Akkermansia muciniphila DJ-1 family protein (Amuc_0946) [B2UQP3]

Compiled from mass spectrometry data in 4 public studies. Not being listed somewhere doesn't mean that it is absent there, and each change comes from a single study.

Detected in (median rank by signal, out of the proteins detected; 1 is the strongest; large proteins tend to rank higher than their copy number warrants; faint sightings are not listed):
• cultured cells	#180 of 950 (2 studies, 160 to 200)
• feces (Mus musculus with Bacteroides caecimuris with Akkermansia muciniphila)	#960 of 3900 (1 study)

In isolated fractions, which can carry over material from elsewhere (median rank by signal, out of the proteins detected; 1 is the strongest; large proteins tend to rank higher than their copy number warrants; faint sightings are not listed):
• cultured cells, EV-free supernatant	#6 of 1000 (1 study)

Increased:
• added Akkermansia muciniphila vs Bacteroides caecimuris alone, in control mice — feces of gnotobiotic mice colonized with Bacteroides caecimuris — quantified only in wild type, +Akkermansia (n=6)
• added Akkermansia muciniphila vs Bacteroides caecimuris alone, in Hsp60-deleted mice — feces of gnotobiotic mice colonized with Bacteroides caecimuris — quantified only in Hsp60 deletion, +Akkermansia (n=6)

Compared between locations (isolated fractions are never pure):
• extracellular vesicles vs EV-free supernatant — secreted fractions of Akkermansia muciniphila culture medium — 760x lower (n=3)